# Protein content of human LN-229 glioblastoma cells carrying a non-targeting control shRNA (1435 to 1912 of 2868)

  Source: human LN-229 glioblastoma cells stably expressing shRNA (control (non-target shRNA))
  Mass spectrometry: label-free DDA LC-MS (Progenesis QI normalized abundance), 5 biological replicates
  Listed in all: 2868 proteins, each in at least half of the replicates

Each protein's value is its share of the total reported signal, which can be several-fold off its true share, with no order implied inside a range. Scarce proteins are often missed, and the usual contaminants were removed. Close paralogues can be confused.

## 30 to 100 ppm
Gene	Protein
ABCD3	ATP-binding cassette sub-family D member 3
ABCF1	ATP-binding cassette sub-family F member 1
ABHD10	Palmitoyl-protein thioesterase ABHD10, mitochondrial
ABR	Active breakpoint cluster region-related protein
ACBD3	Golgi resident protein GCP60
ACOX1	Peroxisomal acyl-coenzyme A oxidase 1
AGO2	Protein argonaute-2
AKR7A2/AKR7L	Aflatoxin B1 aldehyde reductase member 2
ANP32A	Acidic leucine-rich nuclear phosphoprotein 32 family member A
AP2A2	AP-2 complex subunit alpha-2
AP3D1	AP-3 complex subunit delta-1
AP3M1	AP-3 complex subunit mu-1
ARL8B/ARL8A	ADP-ribosylation factor-like protein 8B
ASPH	Aspartyl/asparaginyl beta-hydroxylase
ATAD1	Outer mitochondrial transmembrane helix translocase
ATP13A1	Endoplasmic reticulum transmembrane helix translocase
ATP1B1	Sodium/potassium-transporting ATPase subunit beta-1
ATP5MF	ATP synthase F(0) complex subunit f, mitochondrial
ATP6V0A1	V-type proton ATPase 116 kDa subunit a 1
ATP6V1H	V-type proton ATPase subunit H
AUP1	Lipid droplet-regulating VLDL assembly factor AUP1
BAX	Apoptosis regulator BAX
BLMH	Bleomycin hydrolase
CAMK2D/CAMK2G/CAMK2A	Calcium/calmodulin-dependent protein kinase type II subunit delta
CASP3	Caspase-3
CAVIN3	Caveolae-associated protein 3
CBR1	Carbonyl reductase [NADPH] 1
CBR3	Carbonyl reductase [NADPH] 3
CCDC47	PAT complex subunit CCDC47
CD63	CD63 antigen
CDK11B/CDK11A	Cyclin-dependent kinase 11B
CEP170	Centrosomal protein of 170 kDa
CFL2	Cofilin-2
CGGBP1	CGG triplet repeat-binding protein 1
CHAMP1	Chromosome alignment-maintaining phosphoprotein 1
CHERP	Calcium homeostasis endoplasmic reticulum protein
CHP1	Calcineurin B homologous protein 1
CIAO1	Probable cytosolic iron-sulfur protein assembly protein CIAO1
CIRBP	Cold-inducible RNA-binding protein
CKAP5	Cytoskeleton-associated protein 5
CLINT1	Clathrin interactor 1
CNBP	CCHC-type zinc finger nucleic acid binding protein
CNN2	Calponin-2
CPSF1	Cleavage and polyadenylation specificity factor subunit 1
CPSF2	Cleavage and polyadenylation specificity factor subunit 2
CPT2	Carnitine O-palmitoyltransferase 2, mitochondrial
CSTB	Cystatin-B
CTBP2	C-terminal-binding protein 2
CUL2	Cullin-2
CUL3	Cullin-3
DDX47	Probable ATP-dependent RNA helicase DDX47
DHFR	Dihydrofolate reductase
DIDO1	Death-inducer obliterator 1
DKC1	H/ACA ribonucleoprotein complex subunit DKC1
DNM2	Dynamin-2
DNMT1	DNA (cytosine-5)-methyltransferase 1
DOCK7	Dedicator of cytokinesis protein 7
DTD1	D-aminoacyl-tRNA deacylase 1
EEA1	Early endosome antigen 1
EIF1AY	Eukaryotic translation initiation factor 1A, Y-chromosomal
EIF2B3	Translation initiation factor eIF2B subunit gamma
EIF2B4	Translation initiation factor eIF2B subunit delta
ELP1	Elongator complex protein 1
EMC7	Endoplasmic reticulum membrane protein complex subunit 7
ENO2	Gamma-enolase
EPHA2	Ephrin type-A receptor 2
ERGIC1	Endoplasmic reticulum-Golgi intermediate compartment protein 1
ERLIN2	Erlin-2
ESYT2	Extended synaptotagmin-2
ETHE1	Persulfide dioxygenase ETHE1, mitochondrial
EXOSC5	Exosome complex component RRP46
EXOSC6	Exosome complex component MTR3
FAF2	FAS-associated factor 2
FAM120A	Constitutive coactivator of PPAR-gamma-like protein 1
FAM50A	Protein FAM50A
FAM98B	Protein FAM98B
FLOT2	Flotillin-2
FNTA	Protein farnesyltransferase/geranylgeranyltransferase type-1 subunit alpha
FXR2	RNA-binding protein FXR2
G3BP2	Ras GTPase-activating protein-binding protein 2
GAK	Cyclin-G-associated kinase
GEMIN4	Gem-associated protein 4
GEMIN5	Gem-associated protein 5
GLB1	Beta-galactosidase
GNAI3	Guanine nucleotide-binding protein G(i) subunit alpha-3
GORASP2	Golgi reassembly-stacking protein 2
GSTK1	Glutathione S-transferase kappa 1
GSTT2	Glutathione S-transferase theta-2
GTF2F2	General transcription factor IIF subunit 2
GTF3C4	General transcription factor 3C polypeptide 4
GTPBP4	GTP-binding protein 4
H1-10	Histone H1.10
HACL1	2-hydroxyacyl-CoA lyase 1
HADH	Hydroxyacyl-coenzyme A dehydrogenase, mitochondrial
HDHD5	Haloacid dehalogenase-like hydrolase domain-containing 5
HIBADH	3-hydroxyisobutyrate dehydrogenase, mitochondrial
HINT2	Adenosine 5'-monophosphoramidase HINT2
HNRNPLL	Heterogeneous nuclear ribonucleoprotein L-like
HOOK3	Protein Hook homolog 3
HUWE1	E3 ubiquitin-protein ligase HUWE1
IDH3G	Isocitrate dehydrogenase [NAD] subunit gamma, mitochondrial
ILVBL	2-hydroxyacyl-CoA lyase 2
INF2	Inverted formin-2
INTS3	Integrator complex subunit 3
IQGAP3	Ras GTPase-activating-like protein IQGAP3
ISOC1	Isochorismatase domain-containing protein 1
ITGA2	Integrin alpha-2
ITGA5	Integrin alpha-5
ITGB8	Integrin beta-8
ITPA	Inosine triphosphate pyrophosphatase
KDELR1	ER lumen protein-retaining receptor 1
L3HYPDH	Trans-3-hydroxy-L-proline dehydratase
LAMC1	Laminin subunit gamma-1
LAMP2	Lysosome-associated membrane glycoprotein 2
LAMTOR1	Ragulator complex protein LAMTOR1
LANCL2	LanC-like protein 2
LARP1	La-related protein 1
LARP4	La-related protein 4
LEO1	RNA polymerase-associated protein LEO1
LGALS3	Galectin-3
LGALS3BP	Galectin-3-binding protein
LIG3	DNA ligase 3
LIMS1	LIM and senescent cell antigen-like-containing domain protein 1
LMO7	LIM domain only protein 7
LSM4	U6 snRNA-associated Sm-like protein LSm4
LYPLA2	Acyl-protein thioesterase 2
MACF1/DST	Microtubule-actin cross-linking factor 1, isoforms 1/2/3/4/5
MACROD1	ADP-ribose glycohydrolase MACROD1
MAD2L1	Mitotic spindle assembly checkpoint protein MAD2A
MAVS	Mitochondrial antiviral-signaling protein
MBOAT7	Membrane-bound acylglycerophosphatidylinositol O-acyltransferase MBOAT7
METTL13	eEF1A lysine and N-terminal methyltransferase
MGST3	Glutathione S-transferase 3, mitochondrial
MICOS13	MICOS complex subunit MIC13
MMS19	MMS19 nucleotide excision repair protein homolog
MOB1B	MOB kinase activator 1B
MRPL13	Large ribosomal subunit protein uL13m
MRPL21	Large ribosomal subunit protein bL21m
MRPL39	Large ribosomal subunit protein mL39
MRPL4	Large ribosomal subunit protein uL4m
MRPS23	Small ribosomal subunit protein mS23
MRPS34	Small ribosomal subunit protein mS34
MSI2	RNA-binding protein Musashi homolog 2
MTDH	Protein LYRIC
MYADM	Myeloid-associated differentiation marker
MYO1B	Unconventional myosin-Ib
NCKAP1	Nck-associated protein 1
NCSTN	Nicastrin
NDRG1	Protein NDRG1
NDUFA8	NADH dehydrogenase [ubiquinone] 1 alpha subcomplex subunit 8
NDUFB10	NADH dehydrogenase [ubiquinone] 1 beta subcomplex subunit 10
NDUFB11	NADH dehydrogenase [ubiquinone] 1 beta subcomplex subunit 11, mitochondrial
NDUFB3	NADH dehydrogenase [ubiquinone] 1 beta subcomplex subunit 3
NEDD8	Ubiquitin-like protein NEDD8
NFKB1	Nuclear factor NF-kappa-B p105 subunit
NIF3L1	NIF3-like protein 1
NIPSNAP1	Protein NipSnap homolog 1
NLE1	Notchless protein homolog 1
NMD3	60S ribosomal export protein NMD3
NOL11	Nucleolar protein 11
NOSIP	Nitric oxide synthase-interacting protein
NPM3	Nucleoplasmin-3
NPTN	Neuroplastin
NUP35	Nucleoporin NUP35
NUP37	Nucleoporin Nup37
NUP54	Nucleoporin p54
NUP58	Nucleoporin p58/p45
NUP85	Nuclear pore complex protein Nup85
NUP88	Nuclear pore complex protein Nup88
NUTF2	Nuclear transport factor 2
OGFR	Opioid growth factor receptor
OGT	UDP-N-acetylglucosamine--peptide N-acetylglucosaminyltransferase 110 kDa subunit
OXCT1	Succinyl-CoA:3-ketoacid coenzyme A transferase 1, mitochondrial
PACSIN3	Protein kinase C and casein kinase substrate in neurons protein 3
PAPOLA	Poly(A) polymerase alpha
PBRM1	Protein polybromo-1
PCNP	PEST proteolytic signal-containing nuclear protein
PCYT1A	Choline-phosphate cytidylyltransferase A
PEF1	Peflin
PGP	Glycerol-3-phosphate phosphatase
PGRMC2	Membrane-associated progesterone receptor component 2
PITHD1	PITH domain-containing protein 1
PLAA	Phospholipase A-2-activating protein
PLOD1	Procollagen-lysine,2-oxoglutarate 5-dioxygenase 1
PLP2	Proteolipid protein 2
PML	Protein PML
PMPCA	Mitochondrial-processing peptidase subunit alpha
POLA2	DNA polymerase alpha subunit B
POLDIP2	Polymerase delta-interacting protein 2
POLDIP3	Polymerase delta-interacting protein 3
POLR1C	DNA-directed RNA polymerases I and III subunit RPAC1
POLR2E	DNA-directed RNA polymerases I, II, and III subunit RPABC1
POLR2G	DNA-directed RNA polymerase II subunit RPB7
PPAT	Amidophosphoribosyltransferase
PPIC	Peptidyl-prolyl cis-trans isomerase C
PPID	Peptidyl-prolyl cis-trans isomerase D
PPIE	Peptidyl-prolyl cis-trans isomerase E
PPIG	Peptidyl-prolyl cis-trans isomerase G
PPP1R7	Protein phosphatase 1 regulatory subunit 7
PPP1R8	Nuclear inhibitor of protein phosphatase 1
PPP4C	Serine/threonine-protein phosphatase 4 catalytic subunit
PPP6R3	Serine/threonine-protein phosphatase 6 regulatory subunit 3
PQBP1	Polyglutamine-binding protein 1
PRAF2	PRA1 family protein 2
PRKACA	cAMP-dependent protein kinase catalytic subunit alpha
PRPF38A	Pre-mRNA-splicing factor 38A
PRPS1	Ribose-phosphate pyrophosphokinase 1
PRRC1	Protein PRRC1
PSIP1	PC4 and SFRS1-interacting protein
PSMB8	Proteasome subunit beta type-8
PSMD9	26S proteasome non-ATPase regulatory subunit 9
PSMF1	Proteasome inhibitor PI31 subunit
PTCD3	Small ribosomal subunit protein mS39
PUM3	Pumilio homolog 3
PUS1	Pseudouridylate synthase 1 homolog
PUS7	Pseudouridylate synthase 7 homolog
PXN	Paxillin
RAB35	Ras-related protein Rab-35
RAB3GAP2	Rab3 GTPase-activating protein non-catalytic subunit
RAP1A	Ras-related protein Rap-1A
RAP1GDS1	Rap1 GTPase-GDP dissociation stimulator 1
RBM12B	RNA-binding protein 12B
RBM17	Splicing factor 45
RCN2	Reticulocalbin-2
RDH11	Retinol dehydrogenase 11
RELA	Transcription factor p65
RFC3	Replication factor C subunit 3
RFC5	Replication factor C subunit 5
RHOG	Rho-related GTP-binding protein RhoG
RHOT2/RAP2C	Mitochondrial Rho GTPase 2
RIC8A	Chaperone Ric-8A
RIF1	Telomere-associated protein RIF1
RMDN3	Regulator of microtubule dynamics protein 3
RNF114	E3 ubiquitin-protein ligase RNF114
ROMO1	Reactive oxygen species modulator 1
RPA2	Replication protein A 32 kDa subunit
RPAP3	RNA polymerase II-associated protein 3
RPL35	Large ribosomal subunit protein uL29
RPP30	Ribonuclease P protein subunit p30
RPRD2	Regulation of nuclear pre-mRNA domain-containing protein 2
RRP12	RRP12-like protein
RRP15	RRP15-like protein
RRS1	Ribosome biogenesis regulatory protein homolog
RSF1	Remodeling and spacing factor 1
RSU1	Ras suppressor protein 1
RTCA	RNA 3'-terminal phosphate cyclase
RTN3	Reticulon-3
SAAL1	Protein SAAL1
SACM1L	Phosphatidylinositol-3-phosphatase SAC1
SAFB2	Scaffold attachment factor B2
SAP18	Histone deacetylase complex subunit SAP18
SCAMP2	Secretory carrier-associated membrane protein 2
SCFD1	Sec1 family domain-containing protein 1
SCYL1	N-terminal kinase-like protein
SEC61B	Protein transport protein Sec61 subunit beta
SEC63	Translocation protein SEC63 homolog
SEH1L	Nucleoporin SEH1
SEPHS1	Selenide, water dikinase 1
SERPINA3	Alpha-1-antichymotrypsin
SERPINB8	Serpin B8
SH3GLB1	Endophilin-B1
SLC25A1	Tricarboxylate transport protein, mitochondrial
SLC25A4	ADP/ATP translocase 1
SLC35B2	Adenosine 3'-phospho 5'-phosphosulfate transporter 1
SMARCB1	SWI/SNF-related matrix-associated actin-dependent regulator of chromatin subfamily B member 1
SMARCD1	SWI/SNF-related matrix-associated actin-dependent regulator of chromatin subfamily D member 1
SMARCE1	SWI/SNF-related matrix-associated actin-dependent regulator of chromatin subfamily E member 1
SNRPF	Small nuclear ribonucleoprotein F
SNRPGP15	Putative small nuclear ribonucleoprotein G-like protein 15
SNW1	SNW domain-containing protein 1
SNX12	Sorting nexin-12
SPAG9	C-Jun-amino-terminal kinase-interacting protein 4
SPATS2L	SPATS2-like protein
SPC25	Kinetochore protein Spc25
SQSTM1	Sequestosome-1
SRRM1	Serine/arginine repetitive matrix protein 1
SRSF10	Serine/arginine-rich splicing factor 10
SUN2	SUN domain-containing protein 2
TAF15	TATA-binding protein-associated factor 2N
TBC1D15	TBC1 domain family member 15
TBCB	Tubulin-folding cofactor B
TBRG4	FAST kinase domain-containing protein 4
TCAF1	TRPM8 channel-associated factor 1
THEM6	Protein THEM6
TJP1	Tight junction protein 1
TJP2	Tight junction protein 2
TK1	Thymidine kinase, cytosolic
TMEM165	Putative divalent cation/proton antiporter TMEM165
TOE1	Target of EGR1 protein 1
TOP2A	DNA topoisomerase 2-alpha
TP53BP1	TP53-binding protein 1
TPD52	Tumor protein D52
TPM1	Tropomyosin alpha-1 chain
TPM4	Tropomyosin alpha-4 chain
TPP2	Tripeptidyl-peptidase 2
TRAPPC3	Trafficking protein particle complex subunit 3
TRIM47	E3 ubiquitin-protein ligase TRIM47
TRMT10C	tRNA methyltransferase 10 homolog C
TSFM	Elongation factor Ts, mitochondrial
TTC4	Tetratricopeptide repeat protein 4
UBE2H	Ubiquitin-conjugating enzyme E2 H
UBTF	Nucleolar transcription factor 1
UBXN1	UBX domain-containing protein 1
UCK2	Uridine-cytidine kinase 2
UNG	Uracil-DNA glycosylase
UPP1	Uridine phosphorylase 1
UQCRB	Cytochrome b-c1 complex subunit 7
UQCRFS1	Cytochrome b-c1 complex subunit Rieske, mitochondrial
UQCRQ	Cytochrome b-c1 complex subunit 8
USP11	Ubiquitin carboxyl-terminal hydrolase 11
USP39	Ubiquitin carboxyl-terminal hydrolase 39
UTP18	U3 small nucleolar RNA-associated protein 18 homolog
VAPB	Vesicle-associated membrane protein-associated protein B/C
VASP	Vasodilator-stimulated phosphoprotein
VPS26A	Vacuolar protein sorting-associated protein 26A
WDR12	Ribosome biogenesis protein WDR12
WDR3	WD repeat-containing protein 3
WDR5	WD repeat-containing protein 5
WDR74	WD repeat-containing protein 74
WDR75	WD repeat-containing protein 75
XAB2	Pre-mRNA-splicing factor SYF1
XPNPEP1	Xaa-Pro aminopeptidase 1
XRCC1	DNA repair protein XRCC1
YBX3	Y-box-binding protein 3
YLPM1	YLP motif-containing protein 1
YRDC	Threonylcarbamoyl-AMP synthase
YTHDF2	YTH domain-containing family protein 2
ZFR	Zinc finger RNA-binding protein
ZGPAT	Zinc finger CCCH-type with G patch domain-containing protein
ZNF622	Cytoplasmic 60S subunit biogenesis factor ZNF622
ZRANB2	Zinc finger Ran-binding domain-containing protein 2

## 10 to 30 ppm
Symbol	Name
ABHD12	Lysophosphatidylserine lipase ABHD12
ACAA1	3-ketoacyl-CoA thiolase, peroxisomal
ACACA	Acetyl-CoA carboxylase 1
ACADSB	Short/branched chain specific acyl-CoA dehydrogenase, mitochondrial
ADNP	Activity-dependent neuroprotector homeobox protein
AKR1A1	Aldo-keto reductase family 1 member A1
ALDH3A2	Aldehyde dehydrogenase family 3 member A2
ANAPC7	Anaphase-promoting complex subunit 7
ANLN	Anillin
ARF5	ADP-ribosylation factor 5
ARFGAP1	ADP-ribosylation factor GTPase-activating protein 1
ARL2	ADP-ribosylation factor-like protein 2
ATP5ME	ATP synthase F(0) complex subunit e, mitochondrial
ATP6V1C1	V-type proton ATPase subunit C 1
BAG2	BAG family molecular chaperone regulator 2
BLVRB	Flavin reductase (NADPH)
C11orf68	UPF0696 protein C11orf68
CAB39	Calcium-binding protein 39
CALB2	Calretinin
CARM1	Histone-arginine methyltransferase CARM1
CDV3	Protein CDV3 homolog
COX5A	Cytochrome c oxidase subunit 5A, mitochondrial
CRNKL1	Crooked neck-like protein 1
CSK	Tyrosine-protein kinase CSK
CUTA	Protein CutA
CWF19L1	CWF19-like protein 1
CYP51A1	Lanosterol 14-alpha demethylase
DAG1	Dystroglycan 1
DDX20	Probable ATP-dependent RNA helicase DDX20
DHCR7	7-dehydrocholesterol reductase
DHX16	Pre-mRNA-splicing factor ATP-dependent RNA helicase DHX16
DNAJC11	DnaJ homolog subfamily C member 11
DNAJC3	DnaJ homolog subfamily C member 3
DNTTIP2	Deoxynucleotidyltransferase terminal-interacting protein 2
DOCK5	Dedicator of cytokinesis protein 5
DRAP1	Dr1-associated corepressor
DSG2	Desmoglein-2
ENOPH1	Enolase-phosphatase E1
EXOSC4	Exosome complex component RRP41
FADS2	Acyl-CoA 6-desaturase
FAM162A	Protein FAM162A
FKBP9	Peptidyl-prolyl cis-trans isomerase FKBP9
GALE	UDP-glucose 4-epimerase
GMPPA	Mannose-1-phosphate guanylyltransferase regulatory subunit alpha
GNA11	Guanine nucleotide-binding protein subunit alpha-11
GRHPR	Glyoxylate reductase/hydroxypyruvate reductase
GTF2F1	General transcription factor IIF subunit 1
H2AC12	Histone H2A type 1-H
HDGFL2	Hepatoma-derived growth factor-related protein 2
HINT1	Adenosine 5'-monophosphoramidase HINT1
ITCH	E3 ubiquitin-protein ligase Itchy homolog
IVD	Isovaleryl-CoA dehydrogenase, mitochondrial
JMJD6	Bifunctional arginine demethylase and lysyl-hydroxylase JMJD6
KIF11	Kinesin-like protein KIF11
KIF23	Kinesin-like protein KIF23
LAMTOR2	Ragulator complex protein LAMTOR2
LPP	Lipoma-preferred partner
LRPAP1	Alpha-2-macroglobulin receptor-associated protein
LRRC40	Leucine-rich repeat-containing protein 40
MAGEA6/MAGEA12	Melanoma-associated antigen 6
MAGT1	Dolichyl-diphosphooligosaccharide--protein glycosyltransferase subunit MAGT1
MAPK14	Mitogen-activated protein kinase 14
MFAP1	Microfibrillar-associated protein 1
MPDU1	Mannose-P-dolichol utilization defect 1 protein
MRPL1	Large ribosomal subunit protein uL1m
MRPL11	Large ribosomal subunit protein uL11m
MRPL17	Large ribosomal subunit protein bL17m
MRPL3	Large ribosomal subunit protein uL3m
MRPL38	Large ribosomal subunit protein mL38
MRPL44	Large ribosomal subunit protein mL44
MRPS2	Small ribosomal subunit protein uS2m
MSTO1	Protein misato homolog 1
NAGK	N-acetyl-D-glucosamine kinase
NCDN	Neurochondrin
NDUFA11	NADH dehydrogenase [ubiquinone] 1 alpha subcomplex subunit 11
NDUFA13	NADH dehydrogenase [ubiquinone] 1 alpha subcomplex subunit 13
NDUFV2	NADH dehydrogenase [ubiquinone] flavoprotein 2, mitochondrial
NELFCD	Negative elongation factor C/D
NFIC/NFIB	Nuclear factor 1 C-type
NHLRC2	NHL repeat-containing protein 2
NHP2	H/ACA ribonucleoprotein complex subunit 2
NUBP1	Cytosolic Fe-S cluster assembly factor NUBP1
NUCB1	Nucleobindin-1
NUP214	Nuclear pore complex protein Nup214
OGFOD1	Prolyl 3-hydroxylase OGFOD1
OSBPL10/OSBPL11	Oxysterol-binding protein-related protein 10
P3H3	Prolyl 3-hydroxylase 3
P4HA2	Prolyl 4-hydroxylase subunit alpha-2
PCBP3	Poly(rC)-binding protein 3
PCK2	Phosphoenolpyruvate carboxykinase [GTP], mitochondrial
PDAP1	28 kDa heat- and acid-stable phosphoprotein
PICALM	Phosphatidylinositol-binding clathrin assembly protein
PIH1D1	PIH1 domain-containing protein 1
PIR	Pirin
PLOD2	Procollagen-lysine,2-oxoglutarate 5-dioxygenase 2
POLR3F	DNA-directed RNA polymerase III subunit RPC6
PPIL4	Peptidyl-prolyl cis-trans isomerase-like 4
PPP2CA	Serine/threonine-protein phosphatase 2A catalytic subunit alpha isoform
PPP3CA	Protein phosphatase 3 catalytic subunit alpha
PPT2	Lysosomal thioesterase PPT2
PRKAG1	5'-AMP-activated protein kinase subunit gamma-1
PSMB9	Proteasome subunit beta type-9
PSMG1	Proteasome assembly chaperone 1
PTGES2	Prostaglandin E synthase 2
QDPR	Dihydropteridine reductase
RAB34	Ras-related protein Rab-34
RAB5A	Ras-related protein Rab-5A
RAB8A	Ras-related protein Rab-8A
RALB	Ras-related protein Ral-B
RBM42	RNA-binding protein 42
RCN3	Reticulocalbin-3
RER1	Protein RER1
RPS6KA3	Ribosomal protein S6 kinase alpha-3
RTF1	RNA polymerase-associated protein RTF1 homolog
S100A13	Protein S100-A13
SDHB	Succinate dehydrogenase [ubiquinone] iron-sulfur subunit, mitochondrial
SH3BP4	SH3 domain-binding protein 4
SH3GL1	Endophilin-A2
SLC4A1AP	Kanadaptin
SMAD4	Mothers against decapentaplegic homolog 4
SMARCC1	SWI/SNF complex subunit SMARCC1
SOAT1	Sterol O-acyltransferase 1
SON	Protein SON
SPART	Spartin
SRP19	Signal recognition particle 19 kDa protein
STARD13	StAR-related lipid transfer protein 13
STRN	Striatin
SUCLA2	Succinate--CoA ligase [ADP-forming] subunit beta, mitochondrial
SYNJ2BP	Synaptojanin-2-binding protein
TACO1	Translational activator of cytochrome c oxidase 1
TBCA	Tubulin-specific chaperone A
TCOF1	Treacle protein
THBS2	Thrombospondin-2
THUMPD3	tRNA (guanine(6)-N(2))-methyltransferase THUMP3
TIMP3	Metalloproteinase inhibitor 3
TNC	Tenascin
TNPO2	Transportin-2
TOP1	DNA topoisomerase 1
TRIP12	E3 ubiquitin-protein ligase TRIP12
UBASH3B	Ubiquitin-associated and SH3 domain-containing protein B
UFC1	Ubiquitin-fold modifier-conjugating enzyme 1
UTP15	U3 small nucleolar RNA-associated protein 15 homolog
WDHD1	WD repeat and HMG-box DNA-binding protein 1
WDR82	WD repeat-containing protein 82
YME1L1	ATP-dependent zinc metalloprotease YME1L1
ZC3H14	Zinc finger CCCH domain-containing protein 14
ZPR1	Zinc finger protein ZPR1